**RPAP1, RNA polymerase II associated protein 1 in Sus scrofa**

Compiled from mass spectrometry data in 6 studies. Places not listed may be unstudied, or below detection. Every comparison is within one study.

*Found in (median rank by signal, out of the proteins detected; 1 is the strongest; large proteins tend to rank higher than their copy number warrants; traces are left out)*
  oocytes — no. 630 of 1700 (1 study)
  left ventricle — no. 1700 of 5000 (1 study)
  left atrium — no. 1800 of 5200 (1 study)
  pancreatic ductal organoids — no. 2600 of 8300 (1 study)
  right ventricle — no. 2100 of 5000 (1 study)
  right atrium — no. 2100 of 5200 (1 study)
  pituitary gland — no. 2800 of 6400 (1 study)
  pancreas — no. 4100 of 6500 (2 studies, 3900 to 4300)